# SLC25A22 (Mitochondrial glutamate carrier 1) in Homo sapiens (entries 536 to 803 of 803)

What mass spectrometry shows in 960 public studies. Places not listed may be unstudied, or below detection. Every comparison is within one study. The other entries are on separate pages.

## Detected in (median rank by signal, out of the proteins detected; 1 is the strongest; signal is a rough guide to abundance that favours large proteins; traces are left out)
- RC-K8 cells  rank 3900 of 7800 (1 study)
- testis  rank 3400 of 5700 (1 study)
- intermediate monocytes  rank 2900 of 4100 (1 study)
- colon  rank 3000 of 4400 (4 studies, 1100 to 3300)
- organotypic epidermis  rank 3700 of 6700 (1 study)
- A549-ACE2 cells (Homo sapiens with Severe acute respiratory syndrome-related coronavirus)  rank 3400 of 5700 (1 study)
- naive T cells  rank 3300 of 5400 (1 study)
- mammary xenograft tumor (Homo sapiens with Mus musculus)  rank 4100 of 8100 (1 study)
- A549-ACE2 cells  rank 3400 of 5700 (3 studies, 3200 to 4300)
- colorectal adenoma  rank 3300 of 5200 (2 studies, 3000 to 3600)
- THP-1 macrophages (Homo sapiens with Vaccinia virus)  rank 3900 of 7200 (1 study)
- TIG-3 cells  rank 3800 of 6700 (1 study)
- VL-17A cells  rank 3600 of 6100 (1 study)
- RS4;11 cells  rank 3500 of 5800 (1 study)
- dermal lymphatic endothelial cells  rank 3100 of 4600 (1 study)
- bronchial epithelial cells (Homo sapiens with Severe acute respiratory syndrome-related coronavirus)  rank 3400 of 5400 (1 study)
- luminal progenitor cells  rank 3600 of 5800 (1 study)
- aortic smooth muscle cells  rank 3400 of 5300 (1 study)
- colorectal cancer organoids  rank 3800 of 6400 (1 study)
- Ewing sarcoma xenograft tumors (Homo sapiens with Mus musculus)  rank 3500 of 5600 (1 study)
- HPAC cells  rank 3700 of 6100 (1 study)
- lentoid bodies  rank 4500 of 8700 (1 study)
- microglia  rank 4200 of 7200 (1 study)
- mesenchymal stem cells  rank 3900 of 6300 (3 studies, 1500 to 4000)
- synovial membrane  rank 4100 of 7000 (1 study)
- right atrium  rank 3600 of 5200 (1 study)
- RCC4 cells  rank 4000 of 6300 (1 study)
- HEK293T cells (Homo sapiens with Severe acute respiratory syndrome coronavirus 2)  rank 3600 of 5200 (1 study)
- MCF7 and T47D cells  rank 4400 of 7400 (1 study)
- monocyte-derived macrophages  rank 3900 of 5900 (3 studies, 990 to 4100)
- iPSC-derived myoblasts  rank 3900 of 5700 (1 study)
- HCCLM3 cells  rank 3900 of 5800 (1 study)
- HEK293 Flp-In cells  rank 4800 of 8400 (1 study)
- mesangial cells  rank 4300 of 6800 (1 study)
- myocardium  rank 4100 of 6000 (1 study)
- HMy2.C1R cells  rank 4900 of 7700 (1 study)
- LM2 cells  rank 4800 of 7400 (1 study)
- KBM-7 cells  rank 5000 of 7500 (1 study)

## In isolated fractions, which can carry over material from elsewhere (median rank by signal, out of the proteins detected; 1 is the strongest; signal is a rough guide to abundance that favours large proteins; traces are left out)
- NCI-H358 tumoroids, extracellular matrix extract  rank 90 of 2500 (1 study)
- angular gyrus, Sarkosyl-soluble fraction  rank 200 of 4000 (1 study)
- brain, extracellular matrix  rank 130 of 1200 (1 study)
- HCT116 cells, mitochondria  rank 180 of 1900 (2 studies, 100 to 260)
- HEK293T cells, mitochondria  rank 290 of 2800 (3 studies, 240 to 430)
- SH-SY5Y cells, mitochondria  rank 360 of 3000 (1 study)
- cerebral cortex, synaptoneurosomes  rank 500 of 5400 (1 study)
- cerebral cortex, sarkosyl-insoluble fraction  rank 290 of 1800 (1 study)
- induced pluripotent stem cells, mitochondria-enriched membranes  rank 400 of 3300 (1 study)
- myeloma cell lines, cell surface  rank 210 of 850 (1 study)
- HEK293 cells, polysome fractions 9-10  rank 400 of 2900 (1 study)
- lung adenocarcinoma cell lines, membranes  rank 360 of 2200 (1 study)
- umbilical vein endothelial cells, mitochondria (Homo sapiens with Acinetobacter baumannii)  rank 410 of 2600 (1 study)
- glioblastoma cells, mitochondria-associated membranes  rank 720 of 7500 (1 study)
- middle frontal gyrus, membranes  rank 340 of 1700 (1 study)
- adipocytes, mitochondria  rank 390 of 2000 (1 study)
- frontal cortex, extracellular matrix  rank 260 of 900 (1 study)
- K562 cells, mitochondria  rank 500 of 3100 (1 study)
- angular gyrus, sarkosyl-insoluble fraction  rank 780 of 7500 (1 study)
- PANC-1 cells, cell surface  rank 350 of 1400 (1 study)
- SK-N-AS cells, plasma membrane  rank 600 of 4400 (1 study)
- SK-N-BE(2)-C cells, plasma membrane  rank 650 of 4900 (1 study)
- fetal cortex cerebroids, insoluble extracellular matrix fraction  rank 480 of 2500 (1 study)
- PNT2 cells, membranes  rank 530 of 3000 (1 study)
- myeloma plasma cells, cell surface  rank 460 of 2000 (1 study)
- pancreatic stellate cells, cell surface  rank 440 of 1800 (1 study)
- cerebral cortex, microvessels  rank 830 of 6100 (1 study)
- HCT116 cells, membranes  rank 530 of 2400 (1 study)
- HepG2 cells, mitochondria  rank 440 of 1700 (1 study)
- umbilical vein endothelial cells, mitochondria  rank 590 of 2900 (1 study)
- HEK293 cells, mitochondria  rank 820 of 5600 (4 studies, 500 to 1400)
- substantia nigra, neuromelanin granules  rank 470 of 1800 (1 study)
- K562 cells, mitochondria insoluble fraction  rank 580 of 2700 (1 study)
- U2OS cells, mitochondria  rank 540 of 2100 (1 study)
- HCT116 cells, nucleus  rank 720 of 3700 (2 studies, 640 to 800)
- AMO-1 cells, cell surface  rank 670 of 3000 (2 studies, 540 to 800)
- U2OS cells, mitochondrial membranes  rank 740 of 3600 (1 study)
- RPMI 8226 cells, cell surface  rank 680 of 2900 (2 studies, 650 to 720)
- U2OS cells, mitochondria-enriched membranes  rank 830 of 3900 (1 study)
- NCI-H358 cells in decellularized lung scaffold, extracellular matrix extract (Homo sapiens with Rattus norvegicus)  rank 740 of 3000 (1 study)
- HEK293F cells, microsomes  rank 840 of 3500 (1 study)
- hippocampus, RIPA buffer extract  rank 930 of 4200 (1 study)
- IMR-5 cells, plasma membrane  rank 990 of 4500 (1 study)
- spinal cord, synaptoneurosomes  rank 1100 of 5500 (1 study)
- SH-SY5Y cells, plasma membrane  rank 1000 of 4600 (1 study)
- liver, microsomes  rank 980 of 3800 (1 study)
- SHEP21N cells, membranes  rank 910 of 3200 (1 study)
- retina, RIPA buffer extract  rank 1100 of 4600 (1 study)
- MDA-MB-231 cells, membranes  rank 1100 of 4300 (1 study)
- neuroblastoma xenograft, plasma membrane  rank 1100 of 4300 (1 study)
- brain white matter, myelin  rank 1200 of 4600 (1 study)
- fibroblasts, organelles  rank 1500 of 6700 (1 study)
- engineered vascular tissue, ECM-enriched extract (guanidine)  rank 1700 of 7800 (1 study)
- rhabdomyosarcoma cells, membranes  rank 1300 of 4500 (1 study)
- IMR-90 cells, insoluble fraction  rank 1700 of 7300 (1 study)
- LAPC-4 cells, extracellular vesicles  rank 1600 of 5600 (1 study)
- engineered vascular tissue, soluble extract  rank 1900 of 8100 (1 study)
- fibroblasts, organelles (Homo sapiens with Murine respirovirus)  rank 1800 of 6700 (1 study)
- foreskin fibroblasts, cytoplasm  rank 1700 of 5900 (1 study)

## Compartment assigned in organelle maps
- mitochondrion  U2OS cells, NCI-H1568 cells, NCI-H1975 cells, NCI-H2009 cells, NCI-H727 cells, Flp-In 293 cells, MRC-5 cells, fibroblasts, HFFF2 cells, liver, HEK293 cells, SGBS adipocytes, THP-1 cells, iNeurons, A549 cells

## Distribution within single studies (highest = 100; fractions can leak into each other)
- pleura cancer cell lines 100, autonomic ganglia cancer cell lines 73, pancreas cancer cell lines 67, upper aerodigestive tract cancer cell lines 66, down to haematopoietic and lymphoid cancer cell lines 36
- HCC1419 cells 100, SUM149PT cells 55, BT-20 cells 54, CAL-51 cells 52, down to HCC1143 cells 40
- MDA-MB-453 cells 100, HCC2157 cells 94, SUM185PE cells 90, MDA-MB-231 cells 83, down to HCC1937 cells 46
- cortical neurons 100, neural progenitor cells 35, induced pluripotent stem cells 31
- hepatocytes 100, hepatic stellate cells 15, Kupffer cells 11, liver sinusoidal endothelial cells 6
- HT-29 cells 100, RKO cells 52, induced pluripotent stem cells 51
- BV-173 cells cell surface 100, RS4;11 cells cell surface 71, BEL-1 cells cell surface 59, EBV B lymphoblastoid cells cell surface 43, down to TOM-1 cells cell surface 13
- ME-1 cells 100, Kasumi-1 cells 79, KG-1 cells 74, KG-1a cells 73, down to RS4;11 cells 19
- MN-60 cells 100, TALL-104 cells 97, 697 cells 80, MOLT-14 cells 80, down to KARPAS-45 cells 42
- SU.86.86 cells 100, TT cells 55, KYSE-270 cells 47, COR-L24 cells 29
- NUGC cells 100, MKN cells 7
- fractions of trophectoderm stem cells: nanovesicles 100, whole 35
- HCT116 cells 100, RPE1 cells 59, HEK293T cells 55, U2OS cells 49
- HuH-1 cells 100, HLF cells 62, HLE cells 56, HepG2 cells 38, down to SNU-387 cells 25
- BLM cells 100, K562 cells 76, A431 cells 70, SK-MEL-2 cells 68, down to LPS141 cells 33
- Panc 10.05 cells 100, AsPC-1 cells 87, SW1990 cells 67, PANC-1 cells 50, down to HPAC cells 31
- LNCaP cells 100, RKO cells 50, GAMG cells 32, MCF7 cells 30, down to U2OS cells 9
- HuH-1 cells 100, HLF cells 62, HLE cells 56, PH5CM-LTb1 cells 40, down to SNU-387 cells 24
- GIN28 cells 100, astrocytes 90, GIN31 cells 66, GIN8 cells 44
- GIN28 cells membranes 100, astrocytes membranes 75, GIN31 cells membranes 46, GIN8 cells membranes 36
- OVSAHO cells 100, KURAMOCHI cells 74, A2780 cells 57, JHOC-5 cells 53, down to ES-2 cells 29
- MCF10A cells 100, MDA-MB-231 cells 59, BT-549 cells 41
- fractions of MDA-MB-231 cells: motile vesicles 100, blebbisomes 94, large extracellular vesicles 23, small extracellular vesicles 1

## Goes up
- PeS-9 (4 µM, 48 h) vs DMSO vehicle — human 22Rv1 prostate cancer cells — 1.5-fold (n=3)
- 22Rv1 prostate cancer cells vs benign RWPE-1 cells, both in MEM — human 22Rv1 prostate cancer cells vs human RWPE-1 benign prostate epithelial cells — 2.1-fold (n=3)
- PRDX6 knockdown vs control siRNA, both with 4 Gy ionizing radiation — human A549 lung carcinoma cells — 2.1-fold (n=3)
- adrenocortical tumour vs normal adrenal tissue — adrenal gland tissue from children — 1.6-fold (n=32)
- EBV infection (2 days) vs uninfected — primary B cells isolated from human peripheral blood and cultured — 1.4-fold (n=3)
- EBV infection (4 days) vs uninfected — primary B cells isolated from human peripheral blood and cultured — 1.8-fold (n=3)
- EBV infection (7 days) vs uninfected — primary B cells isolated from human peripheral blood and cultured — 1.7-fold (n=3)
- EBV infection (14 days) vs uninfected — primary B cells isolated from human peripheral blood and cultured — 1.6-fold (n=3)
- EBV infection (28 days) vs uninfected — primary B cells isolated from human peripheral blood and cultured — 1.7-fold (n=3)
- adipogenic differentiation (14 days) vs undifferentiated — human bone marrow-derived mesenchymal stromal cells expanded in culture — 2.7-fold (n=5)
- triple-negative breast tumor vs matched adjacent non-tumor tissue — surgically resected breast tissue from patients with triple-negative breast cancer — 1.5-fold (n=9)
- day 25 vs day 0 of differentiation — human cerebral organoids derived from stem cells — 1.4-fold (n=4)
- day 70 vs day 0 of differentiation — human cerebral organoids derived from stem cells — 1.4-fold (n=4)
- day 120 vs day 0 of differentiation — human cerebral organoids derived from stem cells — 1.5-fold (n=4)
- colon tumour vs non-tumour mucosa — extracellular vesicles isolated from the interstitium of human colon tissue — 1.8-fold (n=10)
- primary colorectal cancer tumour vs normal colon tissue — formalin-fixed paraffin-embedded tissue from colorectal cancer patients — 2.2-fold (n=16)
- neurons vs neural progenitor cells — cortical neurons differentiated from human induced pluripotent stem cells vs neural progenitor cells differentiated from human induced pluripotent stem cells — 2.8-fold (n=6)
- cortical organoids (IDMA medium) vs undifferentiated iPSCs — 10-week cortical organoids differentiated from human induced pluripotent stem cells vs human induced pluripotent stem cells (UCLiOO017-A-1 line) — 11-fold (n=3)
- cortical organoids (BrainPhys medium) vs undifferentiated iPSCs — 10-week cortical organoids differentiated from human induced pluripotent stem cells vs human induced pluripotent stem cells (UCLiOO017-A-1 line) — 14-fold (n=3)
- FBL knockdown vs scrambled control, 96 h — cultured human cells — 1.3-fold (n=3)
- 14 days of differentiation (PBS) vs undifferentiated — human neural stem cells differentiated in culture for 14 days vs human neural stem cells in culture — 1.5-fold (n=3)
- 30 days of differentiation vs undifferentiated stem cells — human neocortex-derived neuroepithelial stem cell cultures — 1.6-fold (n=3)
- 60 days of differentiation vs undifferentiated stem cells — human neocortex-derived neuroepithelial stem cell cultures — 2.2-fold (n=3)
- 90 days of differentiation vs undifferentiated stem cells — human neocortex-derived neuroepithelial stem cell cultures — 2.6-fold (n=3)
- rosiglitazone vs solvent control — adipocytes differentiated in culture from stromal vascular fraction cells of human subcutaneous adipose tissue — 7.2-fold (n=7)
- DRESS vs healthy skin — pan-cytokeratin-positive keratinocytes laser-microdissected from FFPE skin biopsies of people — 1.5-fold (n=5)
- toxic epidermal necrolysis vs healthy skin — pan-cytokeratin-positive keratinocytes laser-microdissected from FFPE skin biopsies of people — 1.9-fold (n=5)
- STIL vs FOXJ1-negative epithelium — laser-microdissected epithelial cells from human fallopian tube lesions and high-grade serous carcinoma — 1.5-fold (n=8)
- p53 signature vs FOXJ1-negative epithelium — laser-microdissected epithelial cells from human fallopian tube lesions and high-grade serous carcinoma — 1.6-fold (n=5)
- CSC-enriched spheroids in serum-free 3D culture vs adherent parental cells in serum-containing medium — human HCT116 colorectal cancer cells — 3.3-fold (n=3)
- hypoxia (1% O2, 1 week) vs normoxia (21% O2) — human HEK293 wild-type cells — 1.7-fold (n=3)
- PHD2 and GSTP1 double knockout vs control — human HT29 colorectal cancer cells — 1.6-fold (n=3)
- MERS-CoV infection (24 h) vs mock — human Huh7 hepatoma cells — 1.4-fold (n=3)
- Inflachromene (5 days) vs untreated — proliferative early-passage human IMR90 lung fibroblasts — 1.8-fold (n=3)
- Ngn2-induced neurons (18 days) vs hiPSCs — human hiPSC-derived Ngn2-induced neurons vs human hiPSCs — 4.3-fold (n=2)
- day 4 vs day 0 of neuronal differentiation — H9 human embryonic stem cells differentiating into induced neurons by NGN2 induction — 1.5-fold (n=2)
- day 6 vs day 0 of neuronal differentiation — H9 human embryonic stem cells differentiating into induced neurons by NGN2 induction — 1.6-fold (n=2)
- day 8 vs day 0 of neuronal differentiation — H9 human embryonic stem cells differentiating into induced neurons by NGN2 induction — 1.4-fold (n=2)
- day 10 vs day 0 of neuronal differentiation — H9 human embryonic stem cells differentiating into induced neurons by NGN2 induction — 1.4-fold (n=2)
- day 12 vs day 0 of neuronal differentiation — H9 human embryonic stem cells differentiating into induced neurons by NGN2 induction — 1.5-fold (n=2)
- 9 days of differentiation vs undifferentiated iPSCs — human iPSC-derived NGN2-induced glial-free excitatory neurons (igNeurons) differentiated from iPSCs — 3-fold (n=3)
- day 40 neurons vs undifferentiated iPSCs — human iPSC-derived NGN2-induced glial-free excitatory neurons (igNeurons) differentiated from iPSCs — 6.9-fold (n=3)
- day 7 of neuronal induction vs undifferentiated iPSCs — human iPSC-derived cells carrying doxycycline-inducible NGN2, cultured feeder-free — 3.1-fold (n=3)
- day 14 of neuronal induction vs undifferentiated iPSCs — human iPSC-derived cells carrying doxycycline-inducible NGN2, cultured feeder-free — 3.3-fold (n=3)
- day 3 of neuronal differentiation vs undifferentiated iPSCs — human KOLF2.1J iPSCs differentiated into neurons in culture — 1.9-fold (n=5)
- day 7 of neuronal differentiation vs undifferentiated iPSCs — human KOLF2.1J iPSCs differentiated into neurons in culture — 4.2-fold (n=5)
- day 10 of neuronal differentiation vs undifferentiated iPSCs — human KOLF2.1J iPSCs differentiated into neurons in culture — 3.4-fold (n=5)
- day 14 of neuronal differentiation vs undifferentiated iPSCs — human KOLF2.1J iPSCs differentiated into neurons in culture — 3.5-fold (n=5); this study has 2 more such comparisons
- day 3 vs day 0 of doxycycline-induced NGN3 differentiation — human NGN3-inducible iPSC-derived neurons (NGN3m line) differentiated in culture — 4.9-fold (n=3)
- day 5 vs day 0 of doxycycline-induced NGN3 differentiation — human NGN3-inducible iPSC-derived neurons (NGN3m line) differentiated in culture — 12-fold (n=3)
- day 5 vs day 3 of doxycycline-induced NGN3 differentiation — human NGN3-inducible iPSC-derived neurons (NGN3m line) differentiated in culture — 2.5-fold (n=3)
- day 7 of differentiation vs day 0 iPSCs — human Ff-I01 iPSCs differentiated into hepatocyte-like cells in 2D culture — 2-fold (n=3)
- day 9 of differentiation vs day 0 iPSCs — human Ff-I01 iPSCs differentiated into hepatocyte-like cells in 2D culture — 1.6-fold (n=3)
- day 11 of differentiation vs day 0 iPSCs — human Ff-I01 iPSCs differentiated into hepatocyte-like cells in 2D culture — 2.1-fold (n=3)
- day 13 of differentiation vs day 0 iPSCs — human Ff-I01 iPSCs differentiated into hepatocyte-like cells in 2D culture — 3.8-fold (n=3); this study has 2 more such comparisons
- CTL019 CAR-T cells (3 days) vs no CAR-T cells, non-targeting control — human JeKo-1 mantle cell lymphoma cells with CRISPR activation — 1.9-fold (n=3)
- PMA vs untreated, in SNORD127-inactivated cells — human K562 cells with SNORD127 gene inactivated — 1.9-fold (n=3)
- PMA vs untreated, in SNORD98-inactivated cells — human K562 cells with SNORD98 gene inactivated — 1.7-fold (n=4)
- PMA vs untreated, in SNORD91A-inactivated cells — human K562 cells with SNORD91A gene inactivated — 1.6-fold (n=4)
- imatinib-resistant ImR vs parental K562, both drug-free — human K562 chronic myeloid leukemia cells and their imatinib-resistant derivative ImR — 1.5-fold (n=4)
- LNCaP prostate cancer cells vs benign RWPE-1 cells, both in MEM — human LNCaP prostate cancer cells vs human RWPE-1 benign prostate epithelial cells — 2-fold (n=3)
- day 15 of differentiation vs day 0, wild type — human LUHMES cells differentiated towards neurons in culture — 1.6-fold (n=3)
- tamoxifen-resistant (TAMR) vs parental, both serum-starved and unstimulated — human MCF7 breast cancer cells — 1.6-fold (n=3)
- palbociclib (7 days) vs DMSO, in serum-containing medium — human MDA-MB-231 breast cancer cells — 1.8-fold (n=2)
- palbociclib (7 days) vs DMSO, serum-free medium for the last 24 h — human MDA-MB-231 breast cancer cells — 1.7-fold (n=3)
- E14 (1 µM, 18 h) vs DMSO — human MM.1S multiple myeloma cells — 1.7-fold (n=4)
- PMA vs untreated — human MO3.13 oligodendroglial cell line — 1.8-fold (n=3)
- M1 polarization (LPS + IFN-gamma) vs M2 polarization (IL-4 + IL-13) — in vitro polarized macrophages derived from blood monocytes of healthy donors — 3.1-fold (n=3)
- radioresistant OE33R vs parental radiosensitive OE33P — human OE33 oesophageal adenocarcinoma cells — 2.2-fold (n=4)
- doxycycline-induced CDS2 knockout vs DMSO vehicle — human OMM2.5 uveal melanoma cells expressing Cas9 with a doxycycline-inducible CDS2 sgRNA — 1.3-fold (n=3)
- RMC-7977 (168 h) vs DMSO — human PANC-1 pancreatic cancer cells — 1.6-fold (n=3)
- PC3 prostate cancer cells vs benign RWPE-1 cells, both in MEM — human PC3 prostate cancer cells vs human RWPE-1 benign prostate epithelial cells — 1.7-fold (n=3)
- 10 µM KBU2046 (72 h) vs DMSO vehicle — human PC3 prostate cancer cells — 1.7-fold (n=3)
- castration-resistant LNCaP-AI vs hormone-naive LNCaP tumours — orthotopic tumours from human LNCaP prostate cancer cells grown in the prostate of male nude mice — 4-fold (n=3)
- day 18 vs day 0 of neuronal induction, 2D culture — human ReNcell neural stem cells differentiated into neurons — 1.5-fold (n=2)
- day 8 vs day 0 of neuronal induction, 3D culture — human ReNcell neural stem cells differentiated into neurons — 1.5-fold (n=2)
- day 18 vs day 0 of neuronal induction, 3D culture — human ReNcell neural stem cells differentiated into neurons — 1.6-fold (n=2)
- rosiglitazone vs DMSO (8 days) — in vitro differentiated human SGBS adipocytes — 1.7-fold (n=3)
- differentiated vs undifferentiated, wild type — human SH-SY5Y neuroblastoma cells — 1.7-fold (n=3)
- FT671 vs DMSO, undifferentiated — human SH-SY5Y neuroblastoma cells — 1.6-fold (n=3)
- retinoic acid in 10% FBS for 6 days vs undifferentiated — human SH-SY5Y neuroblastoma cells — 2.4-fold (n=3)
- retinoic acid then retinoic acid plus TPA in 10% FBS for 6 days vs undifferentiated — human SH-SY5Y neuroblastoma cells — 2.8-fold (n=3)
- retinoic acid in 3% FBS for 6 days vs undifferentiated — human SH-SY5Y neuroblastoma cells — 2.1-fold (n=3)
- retinoic acid then retinoic acid plus TPA in 3% FBS for 6 days vs undifferentiated — human SH-SY5Y neuroblastoma cells — 2.7-fold (n=3)
- differentiation for 10 days vs undifferentiated, wild type — human SH-SY5Y neuroblastoma cells — 2.6-fold (n=3)
- IFNγ priming vs no priming, both infected with EPEC-0 for 2 h — human SNU-C5 colorectal cancer cells — 1.5-fold (n=2)
- IFNγ priming vs no priming, both infected with EPEC-1 for 2 h — human SNU-C5 colorectal cancer cells — 1.4-fold (n=2)
- SW620 vs SW480 cells — human SW620 colorectal adenocarcinoma cells vs human SW480 colorectal adenocarcinoma cells — 1.6-fold (n=3)
- chronic vs acute stimulation at day 6 — in vitro stimulated primary human T cells — 2.1-fold (n=3)
- day 90 vs day 60 — intact dorsal forebrain-enriched telencephalic organoids grown from human H9 embryonic stem cells — 1.4-fold (n=3)
- PMA-differentiated M0 macrophages vs undifferentiated THP-1 monocytes — PMA-differentiated human THP-1 macrophages vs human THP-1 cells — 2.7-fold (n=3)
- 100 mM ethanol for 48 h vs untreated — human VL-17A cells (HepG2 derivative overexpressing alcohol dehydrogenase and CYP2E1) — 1.6-fold (n=5)
- TA shRNA knockdown vs no knockdown, both with doxycycline for 9 days — human WaGa Merkel cell carcinoma cells — 2-fold (n=3)
- TA shRNA knockdown vs wild type (10 days) — human WaGa Merkel cell carcinoma cells — 1.8-fold (n=3)

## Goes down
- interferon alpha (500 U/mL, 16 h) vs untreated, in eGFP-expressing cells — human A549 cells with doxycycline-induced expression of a V5-tagged protein — 1.6-fold (n=3)
- BT-549 triple-negative breast cancer cells vs non-tumorigenic MCF-10A cells — human BT-549 breast cancer cells vs human MCF-10A breast epithelial cells — 2.3-fold (n=9)
- hESC-macrophage engraftment vs no macrophages, day 3 — engineered cardiac microtissues from human embryonic stem cell-derived cardiomyocytes and fibroblasts — 1.8-fold (n=7)
- doxycycline-induced EWSR1-ERG knockdown vs untreated — human CHLA-25 Ewing sarcoma cells with doxycycline-inducible EWSR1-ERG shRNA — 1.8-fold (n=3)
- STOML2 knockout vs wild type — mitochondria isolated from cultured human cells — 1.6-fold (n=3)
- embryoid body differentiation vs undifferentiated stem cells — embryoid bodies differentiated from human HS980 embryonic stem cells vs human HS980 embryonic stem cells — 1.3-fold (n=3)
- doxycycline-induced EWSR1-ERG knockdown vs untreated — human EW-3 Ewing sarcoma cells with doxycycline-inducible EWSR1-ERG shRNA — 1.6-fold (n=3)
- ATP5MG-tFT vs ILE-Deg-tFT expression — human HEK293 Flp-In T-REx cells — 1.5-fold (n=4)
- ATP5F1B knockout vs wild type — human HEK293 cells — 1.5-fold (n=3)
- 14 days on 2D polystyrene vs day 0 — CD34-positive hematopoietic stem cells from mobilized peripheral blood of healthy donors, expanded in vitro — 3-fold (n=4)
- PSTK knockout vs wild type — human HT-1080 cells — 2.4-fold (n=5)
- PSTK knockout vs wild type, both treated with BSO — human HT-1080 cells — 2.7-fold (n=5)
- 25 µM mitragynine (24 h) vs DMSO vehicle — human HT-29 colorectal adenocarcinoma cells — 2-fold (n=5)
- 50 µM mitragynine (24 h) vs DMSO vehicle — human HT-29 colorectal adenocarcinoma cells — 1.7-fold (n=5)
- day 60 vs day 5 of maturation, wild type — human iPSC-derived cardiomyocytes — 2.8-fold (n=3)
- passage 0 vs day 17 of differentiation — human induced pluripotent stem cells differentiated into keratinocytes in culture — 1.7-fold (n=5)
- MYLIP knockdown vs non-targeting control — lysosomes isolated by Lyso-IP from human K562 CRISPRi cells (total lysosomal extract) — 1.5-fold (n=3)
- severe alcohol-related hepatitis vs healthy liver — RIPA-soluble protein fraction of human liver tissue — 2.4-fold (n=11)
- severe alcohol-related hepatitis vs healthy liver — RIPA-insoluble protein fraction of human liver tissue — 2.3-fold (n=11)
- severe alcohol-related hepatitis vs alcohol-related cirrhosis — RIPA-insoluble protein fraction of human liver tissue — 2.2-fold (n=11)
- CL1-5 cell line vs CL1-0 cell line — membrane proteins from human lung adenocarcinoma cell lines — 2.6-fold (n=3)
- STARD7 shRNA knockdown vs control shRNA — human MCF7 breast cancer cells — 1.7-fold (n=3)
- MDA-MB-231 triple-negative breast cancer cells vs non-tumorigenic MCF-10A cells — human MDA-MB-231 breast cancer cells vs human MCF-10A breast epithelial cells — 1.7-fold (n=9)
- pancreatoblastoma vs normal — formalin-fixed paraffin-embedded pancreas tissue from people — 2-fold (n=9)
- pancreatic ductal adenocarcinoma vs normal — formalin-fixed paraffin-embedded pancreas tissue from people — 4.4-fold (n=9)
- JWJ-01-306 (5 days) vs DMSO — human pancreatic ductal adenocarcinoma cells — 1.6-fold (n=3)
- STAU1 knockdown vs control — human RD embryonal rhabdomyosarcoma cells — 1.5-fold (n=3)
- reconditioning with whole blood vs decellularized — tissue-engineered human veins — 1.6-fold (n=15)

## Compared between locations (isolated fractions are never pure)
- density fraction 4 (endo-lysosomal-enriched EVs) vs fraction 1 (plasma membrane-enriched EVs) — extracellular vesicles isolated by density gradient from postmortem brain tissue of individuals with Alzheimer's disease — 3.8-fold higher (n=8)
- density fraction 7 (mitochondria-enriched EVs) vs fraction 4 (endo-lysosomal-enriched EVs) — extracellular vesicles isolated by density gradient from postmortem brain tissue of individuals with Alzheimer's disease — 10-fold higher (n=8)
- density fraction 8 vs fraction 1 — extracellular vesicles isolated by density gradient from postmortem brain tissue of individuals with Alzheimer's disease — 94-fold higher (n=5)
- membrane/organelle fraction vs cytosol, resting cells — Homo sapiens CD4+ T cells — 2.9-fold higher (n=3)
- isolated cerebral vessels vs bulk cortical tissue — cortical brain tissue of healthy adult humans — 5.6-fold lower (n=4)
- nuclear vs cytoplasmic fraction, mock-infected — Homo sapiens foreskin fibroblasts — 1.7-fold lower (n=3)
- HBMEC/ciB vs hCMEC/D3 plasma membrane — Homo sapiens plasma membrane — 1.5-fold lower (n=3)
- microsomes vs cell lysate — human HEK293T cells expressing cleavable epitope-tagged REEP5 — 1.6-fold lower (n=3)
- hepatic stellate cells vs hepatocytes — Homo sapiens — 5.8-fold lower (n=3)
- HLE cells vs PH5CH hepatocytes — Homo sapiens — 1.9-fold higher (n=3)
- HT-29 cells vs iPSCs — Homo sapiens — 2-fold higher (n=3)
- neurites vs somata, wild-type ZNF804A — Homo sapiens iPSC-derived cortical neurons — 1.6-fold lower (n=5)
- KURAMOCHI vs NIHOVCAR3 cells — Homo sapiens — 2-fold higher (n=6)
- KURAMOCHI vs CAOV3 cells — Homo sapiens — 1.7-fold higher (n=6)
- liver sinusoidal endothelial cells vs hepatocytes — Homo sapiens — 15-fold lower (n=3)
- MoVes vs small EVs — extracellular vesicles from human MDA-MB-231 breast cancer cells — 190-fold higher (n=3)
- hSYN1::dTomato+ neurons vs SOX2::EGFP+ progenitors at day 40 — Homo sapiens — 1.6-fold higher (n=3)
- hSYN1::dTomato+ neurons vs SOX2::EGFP+ progenitors at day 60 — Homo sapiens — 2.1-fold higher (n=3)
- hSYN1::dTomato+ neurons vs SOX2::EGFP+ progenitors at day 90 — Homo sapiens — 1.9-fold higher (n=3)
- hSYN1::dTomato+ neurons vs SOX2::EGFP+ progenitors at day 120 — Homo sapiens — 1.8-fold higher (n=3)
- ductal organoids vs exocrine tissue — Homo sapiens — 3.4-fold lower (n=2)
- SCC-25 cells vs HSC-6 cells — Homo sapiens — 1.7-fold higher (n=3)
- white matter vs cortex in control brain — laser-microdissected formalin-fixed post-mortem human brain tissue — 2.8-fold lower (n=3)

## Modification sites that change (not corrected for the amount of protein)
- K80 acetylation (Q9H936): HDAC3 knockout with catalytically inactive HDAC3 vs wild type — human HAP1 cells — 1.6-fold higher (n=3)
- K83 acetylation (Q9H936): HDAC3 knockout with catalytically inactive HDAC3 vs wild type — human HAP1 cells — 2-fold higher (n=3)